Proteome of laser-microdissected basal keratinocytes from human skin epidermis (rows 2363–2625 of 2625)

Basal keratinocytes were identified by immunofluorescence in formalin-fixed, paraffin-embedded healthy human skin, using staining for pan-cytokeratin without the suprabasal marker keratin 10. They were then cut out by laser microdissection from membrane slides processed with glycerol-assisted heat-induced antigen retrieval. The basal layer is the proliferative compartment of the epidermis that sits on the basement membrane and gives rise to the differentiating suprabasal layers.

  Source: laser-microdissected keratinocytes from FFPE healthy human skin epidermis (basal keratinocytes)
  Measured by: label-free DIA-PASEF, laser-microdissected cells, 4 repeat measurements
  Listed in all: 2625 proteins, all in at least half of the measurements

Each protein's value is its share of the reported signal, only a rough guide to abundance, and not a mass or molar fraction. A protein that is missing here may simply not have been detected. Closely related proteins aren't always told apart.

| rank | gene | protein | abundance (ppm) | detected in |
| --- | --- | --- | --- | --- |
| 2363 | LGALS3BP | Galectin-3-binding protein | 19 | 4/4 |
| 2364 | PPP2R5E | Serine/threonine-protein phosphatase 2A 56 kDa regulatory subunit epsilon isoform | 19 | 3/4 |
| 2365 | LACTB2 | Endoribonuclease LACTB2 | 19 | 4/4 |
| 2366 | GOLGA3 | Golgin subfamily A member 3 | 19 | 4/4 |
| 2367 | IBA57 | Iron-sulfur cluster assembly factor IBA57, mitochondrial | 19 | 3/4 |
| 2368 | SPTLC1 | Serine palmitoyltransferase 1 | 19 | 4/4 |
| 2369 | MCMBP | Mini-chromosome maintenance complex-binding protein | 19 | 4/4 |
| 2370 | STX8 | Syntaxin-8 | 18 | 4/4 |
| 2371 | WDR46 | WD repeat-containing protein 46 | 18 | 4/4 |
| 2372 | AFDN | Afadin | 18 | 4/4 |
| 2373 | GIGYF2 | GRB10-interacting GYF protein 2 | 18 | 4/4 |
| 2374 | GYS1 | Glycogen [starch] synthase, muscle | 18 | 4/4 |
| 2375 | TRNT1 | CCA tRNA nucleotidyltransferase 1, mitochondrial | 18 | 4/4 |
| 2376 | NOP14 | Nucleolar protein 14 | 18 | 4/4 |
| 2377 | STXBP2 | Syntaxin-binding protein 2 | 18 | 4/4 |
| 2378 | USP10 | Ubiquitin carboxyl-terminal hydrolase 10 | 18 | 4/4 |
| 2379 | RCOR1 | REST corepressor 1 | 18 | 4/4 |
| 2380 | TBCD | Tubulin-specific chaperone D | 18 | 4/4 |
| 2381 | SMARCA4 | SWI/SNF-related matrix-associated actin-dependent regulator of chromatin subfamily A member 4 | 18 | 4/4 |
| 2382 | FGFBP1 | Fibroblast growth factor-binding protein 1 | 18 | 4/4 |
| 2383 | CGGBP1 | CGG triplet repeat-binding protein 1 | 18 | 4/4 |
| 2384 | FGA | Fibrinogen alpha chain | 18 | 4/4 |
| 2385 | ITPRID2 | Protein ITPRID2 | 18 | 4/4 |
| 2386 | LAS1L | Ribosomal biogenesis protein LAS1L | 18 | 4/4 |
| 2387 | SEC23IP | SEC23-interacting protein | 18 | 4/4 |
| 2388 | SUPT6H | Transcription elongation factor SPT6 | 18 | 4/4 |
| 2389 | POP1 | Ribonucleases P/MRP protein subunit POP1 | 17 | 4/4 |
| 2390 | NFIA | Nuclear factor 1 A-type | 17 | 4/4 |
| 2391 | RBM28 | RNA-binding protein 28 | 17 | 4/4 |
| 2392 | COQ5 | 2-methoxy-6-polyprenyl-1,4-benzoquinol methylase, mitochondrial | 17 | 4/4 |
| 2393 | PRPF39 | Pre-mRNA-processing factor 39 | 17 | 4/4 |
| 2394 | CHD1L | Chromodomain-helicase-DNA-binding protein 1-like | 17 | 4/4 |
| 2395 | NOSIP | Nitric oxide synthase-interacting protein | 17 | 4/4 |
| 2396 | RAB3GAP2 | Rab3 GTPase-activating protein non-catalytic subunit | 17 | 4/4 |
| 2397 | TNPO1 | Transportin-1 | 17 | 4/4 |
| 2398 | AKT1S1 | Proline-rich AKT1 substrate 1 | 17 | 3/4 |
| 2399 | CERT1 | Ceramide transfer protein | 17 | 4/4 |
| 2400 | NIPBL | Nipped-B-like protein | 17 | 4/4 |
| 2401 | DENND10 | DENN domain-containing protein 10 | 17 | 4/4 |
| 2402 | CTSG | Cathepsin G | 17 | 4/4 |
| 2403 | RBM7 | RNA-binding protein 7 | 17 | 4/4 |
| 2404 | HSD17B12 | Very-long-chain 3-oxoacyl-CoA reductase | 17 | 4/4 |
| 2405 | UBE4A | Ubiquitin conjugation factor E4 A | 17 | 4/4 |
| 2406 | DNAJA1 | DnaJ homolog subfamily A member 1 | 17 | 4/4 |
| 2407 | TMLHE | Trimethyllysine dioxygenase, mitochondrial | 16 | 4/4 |
| 2408 | LRRC40 | Leucine-rich repeat-containing protein 40 | 16 | 4/4 |
| 2409 | ALKBH5 | RNA demethylase ALKBH5 | 16 | 4/4 |
| 2410 | TM9SF2 | Transmembrane 9 superfamily member 2 | 16 | 4/4 |
| 2411 | PARP12 | Protein mono-ADP-ribosyltransferase PARP12 | 16 | 3/4 |
| 2412 | IFT27 | Intraflagellar transport protein 27 homolog | 16 | 4/4 |
| 2413 | ASH2L | Set1/Ash2 histone methyltransferase complex subunit ASH2 | 16 | 4/4 |
| 2414 | USP4 | Ubiquitin carboxyl-terminal hydrolase 4 | 16 | 4/4 |
| 2415 | INTS3 | Integrator complex subunit 3 | 16 | 4/4 |
| 2416 | TXNDC9 | Thioredoxin domain-containing protein 9 | 16 | 4/4 |
| 2417 | ARFGEF1 | Brefeldin A-inhibited guanine nucleotide-exchange protein 1 | 16 | 4/4 |
| 2418 | AP3D1 | AP-3 complex subunit delta-1 | 16 | 4/4 |
| 2419 | ZDHHC5 | Palmitoyltransferase ZDHHC5 | 16 | 4/4 |
| 2420 | ASMTL | Probable bifunctional dTTP/UTP pyrophosphatase/methyltransferase protein | 16 | 4/4 |
| 2421 | CHP1 | Calcineurin B homologous protein 1 | 16 | 4/4 |
| 2422 | KYAT3 | Kynurenine--oxoglutarate transaminase 3 | 16 | 4/4 |
| 2423 | DAAM1 | Disheveled-associated activator of morphogenesis 1 | 16 | 4/4 |
| 2424 | NUP43 | Nucleoporin Nup43 | 16 | 4/4 |
| 2425 | UTP14A | U3 small nucleolar RNA-associated protein 14 homolog A | 16 | 4/4 |
| 2426 | GOLGA4 | Golgin subfamily A member 4 | 16 | 4/4 |
| 2427 | POLDIP2 | Polymerase delta-interacting protein 2 | 16 | 4/4 |
| 2428 | WDR81 | WD repeat-containing protein 81 | 16 | 4/4 |
| 2429 | KDM2A | Lysine-specific demethylase 2A | 16 | 4/4 |
| 2430 | GGH | Gamma-glutamyl hydrolase | 15 | 4/4 |
| 2431 | ORAI1 | Calcium release-activated calcium channel protein 1 | 15 | 4/4 |
| 2432 | ELP2 | Elongator complex protein 2 | 15 | 4/4 |
| 2433 | GTF3C5 | General transcription factor 3C polypeptide 5 | 15 | 4/4 |
| 2434 | CTPS2 | CTP synthase 2 | 15 | 4/4 |
| 2435 | PPIL4 | Peptidyl-prolyl cis-trans isomerase-like 4 | 15 | 4/4 |
| 2436 | WDR11 | WD repeat-containing protein 11 | 15 | 4/4 |
| 2437 | RPL37A | Large ribosomal subunit protein eL43 | 15 | 4/4 |
| 2438 | ERCC2 | General transcription and DNA repair factor IIH helicase subunit XPD | 15 | 4/4 |
| 2439 | FAF1 | FAS-associated factor 1 | 15 | 4/4 |
| 2440 | DPH1 | 2-(3-amino-3-carboxypropyl)histidine synthase subunit 1 | 15 | 3/4 |
| 2441 | WTAP | Pre-mRNA-splicing regulator WTAP | 15 | 4/4 |
| 2442 | NOC3L | Nucleolar complex protein 3 homolog | 15 | 4/4 |
| 2443 | LRSAM1 | E3 ubiquitin-protein ligase LRSAM1 | 15 | 4/4 |
| 2444 | NUP188 | Nucleoporin NUP188 | 15 | 4/4 |
| 2445 | COL6A5 | Collagen alpha-5(VI) chain | 15 | 4/4 |
| 2446 | RELCH | RAB11-binding protein RELCH | 15 | 4/4 |
| 2447 | UTP15 | U3 small nucleolar RNA-associated protein 15 homolog | 15 | 4/4 |
| 2448 | TXNRD2 | Thioredoxin reductase 2, mitochondrial | 15 | 4/4 |
| 2449 | ELOC | Elongin-C | 15 | 4/4 |
| 2450 | PRRC1 | Protein PRRC1 | 15 | 4/4 |
| 2451 | SMAP2 | Stromal membrane-associated protein 2 | 15 | 2/4 |
| 2452 | PRKD2 | Serine/threonine-protein kinase D2 | 15 | 4/4 |
| 2453 | PCM1 | Pericentriolar material 1 protein | 14 | 4/4 |
| 2454 | SRPRB | Signal recognition particle receptor subunit beta | 14 | 4/4 |
| 2455 | EMC2 | ER membrane protein complex subunit 2 | 14 | 4/4 |
| 2456 | SERPINB6 | Serpin B6 | 14 | 4/4 |
| 2457 | PPP1R8 | Nuclear inhibitor of protein phosphatase 1 | 14 | 4/4 |
| 2458 | NT5DC1 | 5'-nucleotidase domain-containing protein 1 | 14 | 4/4 |
| 2459 | NOL9 | Polynucleotide 5'-hydroxyl-kinase NOL9 | 14 | 4/4 |
| 2460 | PITRM1 | Presequence protease, mitochondrial | 14 | 4/4 |
| 2461 | CUL4B | Cullin-4B | 14 | 4/4 |
| 2462 | SERPINB3 | Serpin B3 | 14 | 4/4 |
| 2463 | RRP7A | Ribosomal RNA-processing protein 7 homolog A | 14 | 4/4 |
| 2464 | NOL3 | Nucleolar protein 3 | 14 | 4/4 |
| 2465 | ANKRD35 | Ankyrin repeat domain-containing protein 35 | 14 | 4/4 |
| 2466 | ANKRD22 | Ankyrin repeat domain-containing protein 22 | 14 | 3/4 |
| 2467 | REPS1 | RalBP1-associated Eps domain-containing protein 1 | 14 | 4/4 |
| 2468 | NRDC | Nardilysin | 14 | 4/4 |
| 2469 | LSM1 | U6 snRNA-associated Sm-like protein LSm1 | 14 | 4/4 |
| 2470 | EIF2AK2 | Interferon-induced, double-stranded RNA-activated protein kinase | 14 | 4/4 |
| 2471 | ACACA | Acetyl-CoA carboxylase 1 | 14 | 4/4 |
| 2472 | FCGBP | IgGFc-binding protein | 14 | 4/4 |
| 2473 | ENDOG | Endonuclease G, mitochondrial | 14 | 3/4 |
| 2474 | ATG3 | Ubiquitin-like-conjugating enzyme ATG3 | 14 | 4/4 |
| 2475 | SMCHD1 | Structural maintenance of chromosomes flexible hinge domain-containing protein 1 | 14 | 4/4 |
| 2476 | TOMM20 | Mitochondrial import receptor subunit TOM20 homolog | 13 | 4/4 |
| 2477 | CAMK2D | Calcium/calmodulin-dependent protein kinase type II subunit delta | 13 | 4/4 |
| 2478 | PRUNE1 | Exopolyphosphatase PRUNE1 | 13 | 4/4 |
| 2479 | SLC29A1 | Equilibrative nucleoside transporter 1 | 13 | 4/4 |
| 2480 | COG3 | Conserved oligomeric Golgi complex subunit 3 | 13 | 4/4 |
| 2481 | VCAN | Versican core protein | 13 | 4/4 |
| 2482 | POLR2C | DNA-directed RNA polymerase II subunit RPB3 | 13 | 4/4 |
| 2483 | MYO1E | Unconventional myosin-Ie | 13 | 4/4 |
| 2484 | PYM1 | Partner of Y14 and mago | 13 | 4/4 |
| 2485 | FAM120B | Constitutive coactivator of peroxisome proliferator-activated receptor gamma | 13 | 4/4 |
| 2486 | NSDHL | Sterol-4-alpha-carboxylate 3-dehydrogenase, decarboxylating | 13 | 4/4 |
| 2487 | ACAA1 | 3-ketoacyl-CoA thiolase, peroxisomal | 13 | 4/4 |
| 2488 | TUBGCP3 | Gamma-tubulin complex component 3 | 13 | 4/4 |
| 2489 | TMEM65 | Transmembrane protein 65 | 13 | 4/4 |
| 2490 | GOLGA2 | Golgin subfamily A member 2 | 13 | 4/4 |
| 2491 | TARS2 | Threonine--tRNA ligase, mitochondrial | 13 | 4/4 |
| 2492 | IKBKB | Inhibitor of nuclear factor kappa-B kinase subunit beta | 13 | 4/4 |
| 2493 | STAM2 | Signal transducing adapter molecule 2 | 13 | 4/4 |
| 2494 | DHX16 | Pre-mRNA-splicing factor ATP-dependent RNA helicase DHX16 | 13 | 4/4 |
| 2495 | HGH1 | Protein HGH1 homolog | 13 | 4/4 |
| 2496 | RAB38 | Ras-related protein Rab-38 | 13 | 4/4 |
| 2497 | PBRM1 | Protein polybromo-1 | 13 | 3/4 |
| 2498 | SBNO1 | Protein strawberry notch homolog 1 | 13 | 4/4 |
| 2499 | PANK4 | 4'-phosphopantetheine phosphatase | 13 | 4/4 |
| 2500 | SNAPIN | SNARE-associated protein Snapin | 12 | 4/4 |
| 2501 | TIMM44 | Mitochondrial import inner membrane translocase subunit TIM44 | 12 | 4/4 |
| 2502 | CLCA4 | Calcium-activated chloride channel regulator 4 | 12 | 4/4 |
| 2503 | DNAJC13 | DnaJ homolog subfamily C member 13 | 12 | 4/4 |
| 2504 | PRPS2 | Ribose-phosphate pyrophosphokinase 2 | 12 | 4/4 |
| 2505 | GC | Vitamin D-binding protein | 12 | 3/4 |
| 2506 | MYCBP | c-Myc-binding protein | 12 | 4/4 |
| 2507 | BLOC1S1 | Biogenesis of lysosome-related organelles complex 1 subunit 1 | 12 | 4/4 |
| 2508 | CES2 | Cocaine esterase | 12 | 4/4 |
| 2509 | UBQLN2 | Ubiquilin-2 | 12 | 4/4 |
| 2510 | RAPGEFL1 | Rap guanine nucleotide exchange factor-like 1 | 12 | 3/4 |
| 2511 | CEBPZ | CCAAT/enhancer-binding protein zeta | 12 | 4/4 |
| 2512 | TRRAP | Transformation/transcription domain-associated protein | 12 | 4/4 |
| 2513 | LRRC1 | Leucine-rich repeat-containing protein 1 | 12 | 4/4 |
| 2514 | CELSR2 | Cadherin EGF LAG seven-pass G-type receptor 2 | 12 | 4/4 |
| 2515 | LRP6 | Low-density lipoprotein receptor-related protein 6 | 12 | 3/4 |
| 2516 | BRD2 | Bromodomain-containing protein 2 | 12 | 4/4 |
| 2517 | PRR4 | Proline-rich protein 4 | 11 | 2/4 |
| 2518 | BUD31 | Protein BUD31 homolog | 11 | 4/4 |
| 2519 | TRIP12 | E3 ubiquitin-protein ligase TRIP12 | 11 | 4/4 |
| 2520 | DHX29 | ATP-dependent RNA helicase DHX29 | 11 | 4/4 |
| 2521 | RAP2B | Ras-related protein Rap-2b | 11 | 4/4 |
| 2522 | ASCC3 | Activating signal cointegrator 1 complex subunit 3 | 11 | 4/4 |
| 2523 | COG5 | Conserved oligomeric Golgi complex subunit 5 | 11 | 4/4 |
| 2524 | SELENOO | Protein adenylyltransferase SelO, mitochondrial | 11 | 4/4 |
| 2525 | COMMD3 | COMM domain-containing protein 3 | 11 | 4/4 |
| 2526 | MTOR | Serine/threonine-protein kinase mTOR | 11 | 4/4 |
| 2527 | EARS2 | Nondiscriminating glutamyl-tRNA synthetase EARS2, mitochondrial | 11 | 4/4 |
| 2528 | ACTN1 | Alpha-actinin-1 | 11 | 4/4 |
| 2529 | NXF1 | Nuclear RNA export factor 1 | 11 | 4/4 |
| 2530 | PLEKHA5 | Pleckstrin homology domain-containing family A member 5 | 11 | 3/4 |
| 2531 | SUPV3L1 | ATP-dependent RNA helicase SUPV3L1, mitochondrial | 11 | 4/4 |
| 2532 | OSBPL8 | Oxysterol-binding protein-related protein 8 | 11 | 4/4 |
| 2533 | TJP1 | Tight junction protein 1 | 11 | 3/4 |
| 2534 | LAMA2 | Laminin subunit alpha-2 | 11 | 4/4 |
| 2535 | NDUFA5 | NADH dehydrogenase [ubiquinone] 1 alpha subcomplex subunit 5 | 11 | 4/4 |
| 2536 | ADNP | Activity-dependent neuroprotector homeobox protein | 11 | 4/4 |
| 2537 | NR2C2 | Nuclear receptor subfamily 2 group C member 2 | 11 | 4/4 |
| 2538 | TIMM50 | Mitochondrial import inner membrane translocase subunit TIM50 | 11 | 4/4 |
| 2539 | NCCRP1 | F-box only protein 50 | 11 | 2/4 |
| 2540 | IFT25 | Intraflagellar transport protein 25 homolog | 11 | 4/4 |
| 2541 | NT5DC2 | 5'-nucleotidase domain-containing protein 2 | 11 | 4/4 |
| 2542 | NOL6 | Nucleolar protein 6 | 11 | 4/4 |
| 2543 | STAU1 | Double-stranded RNA-binding protein Staufen homolog 1 | 11 | 4/4 |
| 2544 | CDC42BPB | Serine/threonine-protein kinase MRCK beta | 10 | 4/4 |
| 2545 | ACTR1B | Beta-centractin | 10 | 3/4 |
| 2546 | FLOT2 | Flotillin-2 | 10 | 4/4 |
| 2547 | POGLUT1 | Protein O-glucosyltransferase 1 | 10 | 4/4 |
| 2548 | CLEC3B | Tetranectin | 10 | 4/4 |
| 2549 | NDEL1/NDE1 | Nuclear distribution protein nudE-like 1 | 10 | 4/4 |
| 2550 | NIFK | MKI67 FHA domain-interacting nucleolar phosphoprotein | 10 | 3/4 |
| 2551 | ATP6V1F | V-type proton ATPase subunit F | 10 | 4/4 |
| 2552 | FHIP1A | FHF complex subunit HOOK-interacting protein 1A | 10 | 4/4 |
| 2553 | APOOL | MICOS complex subunit MIC27 | 9.9 | 3/4 |
| 2554 | ALG2 | Alpha-1,3/1,6-mannosyltransferase ALG2 | 9.8 | 4/4 |
| 2555 | MED14 | Mediator of RNA polymerase II transcription subunit 14 | 9.8 | 4/4 |
| 2556 | MPP7 | MAGUK p55 subfamily member 7 | 9.6 | 4/4 |
| 2557 | CTNNBIP1 | Beta-catenin-interacting protein 1 | 9.6 | 4/4 |
| 2558 | GMPPA | Mannose-1-phosphate guanylyltransferase regulatory subunit alpha | 9.5 | 3/4 |
| 2559 | DAP3 | Small ribosomal subunit protein mS29 | 9.4 | 4/4 |
| 2560 | DCAF8 | DDB1- and CUL4-associated factor 8 | 9.4 | 3/4 |
| 2561 | PLCH2 | 1-phosphatidylinositol 4,5-bisphosphate phosphodiesterase eta-2 | 9.4 | 4/4 |
| 2562 | LEMD3 | Inner nuclear membrane protein Man1 | 9.1 | 4/4 |
| 2563 | PPP4R3A | Serine/threonine-protein phosphatase 4 regulatory subunit 3A | 9.1 | 3/4 |
| 2564 | PPP2R5D | Serine/threonine-protein phosphatase 2A 56 kDa regulatory subunit delta isoform | 9.1 | 3/4 |
| 2565 | RPAP3 | RNA polymerase II-associated protein 3 | 9 | 4/4 |
| 2566 | NOP9 | Nucleolar protein 9 | 9 | 4/4 |
| 2567 | ACBD3 | Golgi resident protein GCP60 | 8.9 | 4/4 |
| 2568 | STK11IP | Serine/threonine-protein kinase 11-interacting protein | 8.8 | 4/4 |
| 2569 | SNTB2 | Beta-2-syntrophin | 8.8 | 3/4 |
| 2570 | SNF8 | Vacuolar-sorting protein SNF8 | 8.7 | 4/4 |
| 2571 | MRPL23 | Large ribosomal subunit protein uL23m | 8.7 | 3/4 |
| 2572 | FIS1 | Mitochondrial fission 1 protein | 8.7 | 4/4 |
| 2573 | PFDN5 | Prefoldin subunit 5 | 8.7 | 4/4 |
| 2574 | ZNF512B | Zinc finger protein 512B | 8.6 | 3/4 |
| 2575 | ALDH1A1 | Aldehyde dehydrogenase 1A1 | 8.5 | 3/4 |
| 2576 | MAN2C1 | Alpha-mannosidase 2C1 | 8 | 4/4 |
| 2577 | DUT | Deoxyuridine 5'-triphosphate nucleotidohydrolase, mitochondrial | 8 | 3/4 |
| 2578 | SEPTIN5 | Septin-5 | 7.9 | 4/4 |
| 2579 | KIF13B | Kinesin-like protein KIF13B | 7.8 | 2/4 |
| 2580 | UEVLD | Ubiquitin-conjugating enzyme E2 variant 3 | 7.7 | 4/4 |
| 2581 | BAG5 | BAG family molecular chaperone regulator 5 | 7.7 | 4/4 |
| 2582 | SMPD4 | Sphingomyelin phosphodiesterase 4 | 7.6 | 4/4 |
| 2583 | CYP3A5 | Cytochrome P450 3A5 | 7.6 | 2/4 |
| 2584 | ARAF | Serine/threonine-protein kinase A-Raf | 7.5 | 4/4 |
| 2585 | DCAF1 | DDB1- and CUL4-associated factor 1 | 7.2 | 4/4 |
| 2586 | AKAP13 | A-kinase anchor protein 13 | 7.1 | 4/4 |
| 2587 | DYNLT1 | Dynein light chain Tctex-type 1 | 7.1 | 4/4 |
| 2588 | HRG | Histidine-rich glycoprotein | 7 | 4/4 |
| 2589 | EFL1 | Elongation factor-like GTPase 1 | 7 | 3/4 |
| 2590 | TRMT1 | tRNA (guanine(26)-N(2))-dimethyltransferase | 6.8 | 3/4 |
| 2591 | AARS2 | Alanine--tRNA ligase, mitochondrial | 6.8 | 4/4 |
| 2592 | NDUFB5 | NADH dehydrogenase [ubiquinone] 1 beta subcomplex subunit 5, mitochondrial | 6.8 | 2/4 |
| 2593 | CTPS1 | CTP synthase 1 | 6.6 | 3/4 |
| 2594 | ANKHD1 | Ankyrin repeat and KH domain-containing protein 1 | 6.6 | 4/4 |
| 2595 | NGEF | Ephexin-1 | 6.4 | 3/4 |
| 2596 | REL | Proto-oncogene c-Rel | 6.4 | 4/4 |
| 2597 | SLC27A4 | Long-chain fatty acid transport protein 4 | 6.3 | 2/4 |
| 2598 | HBS1L | HBS1-like protein | 5.9 | 4/4 |
| 2599 | IVL | Involucrin | 5.8 | 2/4 |
| 2600 | SUMF2 | Inactive C-alpha-formylglycine-generating enzyme 2 | 5.8 | 4/4 |
| 2601 | ATL1 | Atlastin-1 | 5.8 | 3/4 |
| 2602 | SEPTIN4 | Septin-4 | 5.7 | 3/4 |
| 2603 | HEATR3 | HEAT repeat-containing protein 3 | 5.7 | 3/4 |
| 2604 | EPN2 | Epsin-2 | 5.7 | 3/4 |
| 2605 | NOTCH3 | Neurogenic locus notch homolog protein 3 | 5.3 | 3/4 |
| 2606 | DARS2 | Aspartate--tRNA ligase, mitochondrial | 5.1 | 2/4 |
| 2607 | POU2F2/POU2F1 | POU domain, class 2, transcription factor 2 | 5.1 | 3/4 |
| 2608 | VPS39 | Vam6/Vps39-like protein | 4.8 | 2/4 |
| 2609 | PITPNA | Phosphatidylinositol transfer protein alpha isoform | 4.7 | 3/4 |
| 2610 | SCAF11 | Protein SCAF11 | 4.6 | 3/4 |
| 2611 | CLASP1 | CLIP-associating protein 1 | 4.4 | 2/4 |
| 2612 | EIF4E2 | Eukaryotic translation initiation factor 4E type 2 | 4.4 | 3/4 |
| 2613 | USP24 | Ubiquitin carboxyl-terminal hydrolase 24 | 4.2 | 4/4 |
| 2614 | PLEKHN1 | Pleckstrin homology domain-containing family N member 1 | 4.2 | 3/4 |
| 2615 | PRODH | Proline dehydrogenase 1, mitochondrial | 3.7 | 2/4 |
| 2616 | PLD1 | Phospholipase D1 | 3.2 | 2/4 |
| 2617 | RANBP9 | Ran-binding protein 9 | 2.8 | 2/4 |
| 2618 | SH3RF2 | E3 ubiquitin-protein ligase SH3RF2 | 2.6 | 2/4 |
| 2619 | NBAS | NBAS subunit of NRZ tethering complex | 2.3 | 2/4 |
| 2620 | STX5 | Syntaxin-5 | 2.3 | 2/4 |
| 2621 | RARS2 | Probable arginine--tRNA ligase, mitochondrial | 2.2 | 2/4 |
| 2622 | GJA1 | Gap junction alpha-1 protein | 2 | 2/4 |
| 2623 | LMO7 | LIM domain only protein 7 | 1.6 | 2/4 |
| 2624 | ANKRD13A | Ankyrin repeat domain-containing protein 13A | 1.4 | 2/4 |
| 2625 | RAB12 | Ras-related protein Rab-12 | 0.98 | 2/4 |